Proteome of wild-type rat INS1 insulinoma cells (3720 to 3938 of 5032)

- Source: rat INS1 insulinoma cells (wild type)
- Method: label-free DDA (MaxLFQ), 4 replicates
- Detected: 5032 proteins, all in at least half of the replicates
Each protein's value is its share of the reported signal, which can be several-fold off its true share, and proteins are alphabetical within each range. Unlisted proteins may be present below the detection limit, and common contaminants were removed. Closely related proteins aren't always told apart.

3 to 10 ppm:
Gene	Protein name
6430548M08Rikl	RIKEN cDNA 6430548M08 gene like
A0A0G2K1M7	
Aamp	Angio-associated, migratory cell protein
Abt1	Activator of basal transcription 1
Acyp1	Acylphosphatase
Aftph	Aftiphilin
Agap3	ArfGAP with GTPase domain, ankyrin repeat and PH domain 3
Alpl	Alkaline phosphatase, tissue-nonspecific isozyme
Anapc7	Anaphase promoting complex subunit 7
Ap1ar	Adaptor-related protein complex 1 associated regulatory protein
Ap3s2	Adaptor related protein complex 3 subunit sigma 2
Aplp2	Amyloid beta precursor like protein 2
Arid1b	AT-rich interaction domain 1B
Arvcf	Splicing regulator ARVCF
Asf1b	
Ass1	Argininosuccinate synthase
Aup1	Lipid droplet-regulating VLDL assembly factor AUP1
Bace2	Beta-secretase 2
Banf1	Barrier-to-autointegration factor
Bnip1	Vesicle transport protein SEC20
Bpgm	Phosphoglycerate mutase
Brat1	Integrator complex assembly factor BRAT1
Bri3bp	Bri3 binding protein
Brinp3/Brinp1	BMP/retinoic acid-inducible neural-specific protein 3
Cactin	Splicing factor Cactin
Cars2	Probable cysteine--tRNA ligase, mitochondrial
Ccdc88a	Coiled coil domain containing 88A
Cd1d	Antigen-presenting glycoprotein CD1d
Cdca7l	Cell division cycle-associated 7-like protein
Cenpe	Kinesin-like protein
Cfap20	Cilia and flagella associated protein 20
Cfap36	Cilia- and flagella-associated protein 36
Chaf1b	Chromatin assembly factor 1 subunit B
Clasrp	CLK4-associating serine/arginine rich protein
Clptm1l	Lipid scramblase CLPTM1L
Cntn1	Contactin-1
Coa7	Cytochrome c oxidase assembly factor 7
Cpn1	Carboxypeptidase N catalytic chain
Ctsf	Cathepsin F
Cwf19l2	CWF19-like protein 2
Dad1	Dolichyl-diphosphooligosaccharide--protein glycosyltransferase subunit DAD1
Dctn5	Dynactin subunit 5
Dhcr24	Delta(24)-sterol reductase
Dhrs4	Dehydrogenase/reductase SDR family member 4
Dhx8	ATP-dependent RNA helicase DHX8
Diaph2	Diaphanous-related formin 2
Dmap1	DNA methyltransferase 1-associated protein 1
Dmxl1	DmX-like protein 1
Dop1b	DOP1 leucine zipper like protein B
Dusp12	Dual specificity protein phosphatase 12
Dynll2	Dynein light chain 2, cytoplasmic
Emsy	EMSY transcriptional repressor, BRCA2 interacting
Entpd5	Ectonucleoside triphosphate diphosphohydrolase 5
Eny2	Transcription and mRNA export factor ENY2
Eps8	Epidermal growth factor receptor kinase substrate 8
Ero1b	Endoplasmic reticulum oxidoreductase 1 beta
Exosc9	Exosome complex component RRP45
Fads1	Acyl-CoA (8-3)-desaturase
Fam172a	
Fam83h	Family with sequence similarity 83, member H
Fbxo30	F-box only protein 30
Flvcr1	Choline/ethanolamine transporter FLVCR1
Fmnl3	Formin-like 3
Fndc3a	Fibronectin type III domain containing 3a
Foxa2	Hepatocyte nuclear factor 3-beta
Fstl4	Follistatin-like 4
Gabarapl1	Gamma-aminobutyric acid receptor-associated protein-like 1
Gale	UDP-glucose 4-epimerase
Gar1	H/ACA ribonucleoprotein complex subunit 1
Git2	ARF GTPase-activating protein GIT2
Gpatch11	G patch domain-containing protein 11
Gramd2b	GRAM domain-containing protein 2B
Gtpbp6	
Hebp2	Heme-binding protein 2
Hif1an	Hypoxia inducible factor 1 subunit alpha inhibitor
Hirip3	HIRA interacting protein 3
Htt	Huntingtin
Ints14	Integrator complex subunit 14
Ints4	Integrator complex subunit 4
Ipo13	Importin-13
Irgm	Immunity-related GTPase family M protein
Isca2	Iron-sulfur cluster assembly 2
Isg20	Interferon stimulated exonuclease gene 20
Itch	E3 ubiquitin-protein ligase
Kcnj11	ATP-sensitive inward rectifier potassium channel 11
Kdsr	3-ketodihydrosphingosine reductase
Kifap3	Kinesin-associated protein 3
Klhl22	Kelch-like protein 22
Knl1	Kinetochore scaffold 1
Kri1	Protein KRI1 homolog
Kti12	Protein KTI12 homolog
Lclat1	Lysocardiolipin acyltransferase 1
Lgalsl	Galectin
Lgmn	Legumain
LOC100911267	
Lpcat3	Lysophospholipid acyltransferase 5
Lsm2	LSM2 homolog, U6 small nuclear RNA and mRNA degradation associated
Lztfl1	Leucine zipper transcription factor-like protein 1
Maea	E3 ubiquitin-protein transferase MAEA
Man1b1	Endoplasmic reticulum mannosyl-oligosaccharide 1,2-alpha-mannosidase
Med1	Mediator of RNA polymerase II transcription subunit 1
Med17	Mediator of RNA polymerase II transcription subunit 17
Mef2d	Myocyte-specific enhancer factor 2D
Mgst1	Microsomal glutathione S-transferase 1
Mitd1	MIT domain-containing protein 1
Morc3	MORC family CW-type zinc finger 3
Mospd2	Motile sperm domain-containing protein 2
Mrm2	rRNA methyltransferase 2, mitochondrial
Mrpl18	
Mrps18a	Mitochondrial ribosomal protein S18A
Mtfr1	Mitochondrial fission regulator 1
Mtres1	Mitochondrial transcription rescue factor 1
Mvk	Mevalonate kinase
Nbn	Nibrin
Ncs1	Neuronal calcium sensor 1
Ndufa7	NADH dehydrogenase [ubiquinone] 1 alpha subcomplex subunit 7
Ndufb8	NADH dehydrogenase [ubiquinone] 1 beta subcomplex subunit 8, mitochondrial
Ndufv2	NADH dehydrogenase [ubiquinone] flavoprotein 2, mitochondrial
Nosip	Nitric oxide synthase-interacting protein
Nradd	Death domain-containing membrane protein NRADD
Nsg2	Neuronal vesicle trafficking-associated protein 2
Nsmce2	E3 SUMO-protein ligase NSE2
Nudt4	Diphosphoinositol polyphosphate phosphohydrolase 2
Numbl	Numb-like protein
Pak6	Non-specific serine/threonine protein kinase
Parp3	
Pef1	Peflin
Pfkfb3	6-phosphofructo-2-kinase/fructose-2,6-bisphosphatase 3
Pik3c2b	Phosphatidylinositol-4-phosphate 3-kinase, catalytic subunit type 2 beta
Plcb3	1-phosphatidylinositol 4,5-bisphosphate phosphodiesterase beta-3
Poglut1	Protein O-glucosyltransferase 1
Poglut3	Protein O-glucosyltransferase 3
Pole3	DNA polymerase epsilon subunit 3
Polr1f	DNA-directed RNA polymerase subunit
Polr1g	DNA-directed RNA polymerase I subunit RPA34
Polr2h	DNA-directed RNA polymerases I, II, and III subunit RPABC3
Ppfia3	Liprin-alpha-3
Pphln1	Periphilin 1
Ppil3	Peptidyl-prolyl cis-trans isomerase-like 3
Ppl	Periplakin
Ppp1r2	Protein phosphatase inhibitor 2
Ppp6r2	Protein phosphatase 6, regulatory subunit 2
Ppwd1	Peptidylprolyl isomerase domain and WD repeat-containing protein 1
Prdm2	PR domain zinc finger protein 2
Prpf39	Pre-mRNA-processing factor 39
Prune1	Exopolyphosphatase PRUNE1
Ptk2	Focal adhesion kinase 1
Ptov1	Prostate tumor-overexpressed gene 1 protein homolog
Ptprs	Receptor-type tyrosine-protein phosphatase S
Q4G008	Uncharacterized protein KIAA0930 homolog
Qsox1	Sulfhydryl oxidase 1
Rab33b	small monomeric GTPase
Rab43	Ras-related protein Rab-43
Ralbp1	RalA-binding protein 1
Rbm33	RNA-binding protein 33
Rbm34	RNA-binding protein 34
Rc3h2	RING-type E3 ubiquitin transferase
Rimoc1	RAB7A interacting MON1-CCZ1 complex subunit 1
Rims2	Regulating synaptic membrane exocytosis protein 2
Rngtt	mRNA-capping enzyme
Rsrc1	Serine/Arginine-related protein 53
Rtf2	Replication termination factor 2
Rufy2	RUN and FYVE domain containing 2
Sap130	Sin3A associated protein 130
Scaf11	SR-related CTD-associated factor 11
Scfd2	Sec1 family domain containing 2
Scrn3	Secernin 3
Secisbp2	Selenocysteine insertion sequence-binding protein 2
Senp1	SUMO specific peptidase 1
Senp3	SUMO specific peptidase 3
Sgsm3	Small G protein signaling modulator 3
Slc12a2	Solute carrier family 12 member 2
Slc44a3	Choline transporter-like protein 3
Smad1	Mothers against decapentaplegic homolog 1
Smarcad1	SWI/SNF-related matrix-associated actin-dependent regulator of chromatin subfamily A containing DEAD/H box 1
Smpd1	Sphingomyelin phosphodiesterase
Snrnp27	U4/U6.U5 small nuclear ribonucleoprotein 27 kDa protein
Snx17	Sorting nexin-17
Stat2	Signal transducer and activator of transcription
Stk26	non-specific serine/threonine protein kinase
Stn1	CST complex subunit STN1
Suds3	SDS3 homolog, SIN3A corepressor complex component
Suv39h1	
Swap70	Switching B-cell complex subunit SWAP70
Syngr2	Synaptogyrin-2
Tacc1	Transforming, acidic coiled-coil containing protein 1
Tacc3	Transforming, acidic coiled-coil containing protein 3
Taf6	Transcription initiation factor TFIID subunit 6
Tbc1d10b	TBC1 domain family, member 10b
Tbc1d9b	TBC1 domain family member 9B
Tfeb	Transcription factor EB
Tmbim6	Bax inhibitor 1
Tmco3	Transmembrane and coiled-coil domains 3
Tmed8	
Tmem209	Transmembrane protein 209
Tp53rkb	non-specific serine/threonine protein kinase
Trmu	Mitochondrial tRNA-specific 2-thiouridylase 1
Tsc22d4	TSC22 domain family protein 4
Tut4	Terminal uridylyl transferase 4
Txnl4a	Thioredoxin-like protein
Uap1	UDP-N-acetylglucosamine pyrophosphorylase 1
Ubl5	Ubiquitin-like protein 5
Ubr2	E3 ubiquitin-protein ligase
Ugt8	2-hydroxyacylsphingosine 1-beta-galactosyltransferase
Uxs1	UDP-glucuronic acid decarboxylase 1
Virma	Vir like m6A methyltransferase associated
Vps33b	Vacuolar protein sorting-associated protein 33B
Vps41	Vacuolar protein sorting-associated protein 41 homolog
Wdr81	WD repeat-containing protein 81
Wnk2	non-specific serine/threonine protein kinase
Xpo7	Exportin 7
Yipf6	Protein YIPF6
Yrdc	Threonylcarbamoyl-AMP synthase
Zcchc9	Zinc finger CCHC domain-containing protein 9
Zdhhc5	Palmitoyltransferase ZDHHC5
Zfp346	Zinc finger protein 346
Zfp593	Zinc finger protein 593
Zfpl1	Zinc finger protein-like 1
Zmym3	Zinc finger MYM-type containing 3